## Bile acids in stool of 2.5-month-old human infants who were not breastfed

Stool was collected by parents from infants in a birth cohort at 2.5 months of age. This page covers infants who were not being breastfed, and a targeted panel of bile acids was quantified by LC-MS/MS. The liver makes the primary bile acids cholic and chenodeoxycholic acid and conjugates them to glycine or taurine. Gut bacteria remove these conjugates and convert primary bile acids into secondary forms such as oxo and epimerized bile acids.

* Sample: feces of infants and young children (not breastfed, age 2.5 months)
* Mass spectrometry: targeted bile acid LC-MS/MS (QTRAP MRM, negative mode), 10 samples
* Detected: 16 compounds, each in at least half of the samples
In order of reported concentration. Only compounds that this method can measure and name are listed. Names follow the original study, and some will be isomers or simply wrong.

1. Cholic acid
2. 7-Ketodeoxycholic acid
3. Chenodeoxycholic acid
4. Hyocholic acid
5. beta-Muricholic acid
6. Ursodeoxycholic acid
7. 7-Oxohyodeoxycholic acid
8. alpha-Muricholic acid
9. omega-Muricholic acid
10. Taurocholic acid
11. Taurohyocholic acid
12. Tauro-beta-muricholic acid
13. Glycocholic acid
14. Glycochenodeoxycholic acid
15. Tauroursodeoxycholic acid
16. Glycoursodeoxycholic acid

Unconjugated cholic acid leads the panel, followed by 7-ketodeoxycholic and chenodeoxycholic acid. Glycine and taurine conjugates are only minor fractions, which suggests that bacterial deconjugation is already under way at this age. Only a fixed set of bile acids was targeted, so the ranking applies within that panel only.